== CHLRE_01g037850v5 Lipoyl-binding domain-containing protein, Chlamydomonas reinhardtii ==

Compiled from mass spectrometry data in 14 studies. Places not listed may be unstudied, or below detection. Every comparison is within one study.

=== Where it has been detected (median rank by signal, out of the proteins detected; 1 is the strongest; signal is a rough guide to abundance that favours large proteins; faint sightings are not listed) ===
• cultured cells | no. 650 of 2600 (13 studies, middle half 560 to 700)

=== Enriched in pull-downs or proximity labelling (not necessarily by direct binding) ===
• anti-HA pull-downs of plastid ribosomes (uL5c-HA) from Chlamydomonas reinhardtii CC-1690 cells vs anti-HA pull-downs from Chlamydomonas reinhardtii CC-1690 cells without HA-tagged protein | uL5c-HA pull-down vs untagged control, both at 25 °C | 11-fold (n=3)
• anti-HA pull-downs of plastid ribosomes (uL5c-HA) from Chlamydomonas reinhardtii CC-1690 cells vs anti-HA pull-downs from Chlamydomonas reinhardtii CC-1690 cells without HA-tagged protein | uL5c-HA pull-down vs untagged control, both after 180 min at 40 °C | 21-fold (n=3)